**ppp3r1 (Protein phospatase 3 regulatory subunit B alpha isoform type 1) in Xenopus tropicalis**

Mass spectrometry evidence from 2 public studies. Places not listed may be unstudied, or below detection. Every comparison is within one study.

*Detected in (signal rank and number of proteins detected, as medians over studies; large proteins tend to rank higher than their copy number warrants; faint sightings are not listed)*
* toe tip  #740 of 2300 (1 study)
* back skin  #820 of 2100 (1 study)
* embryo  #1100 of 1900 (1 study)

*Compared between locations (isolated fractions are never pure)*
* clawed inner toe tips vs back skin — Xenopus tropicalis — 6.1x lower (n=3)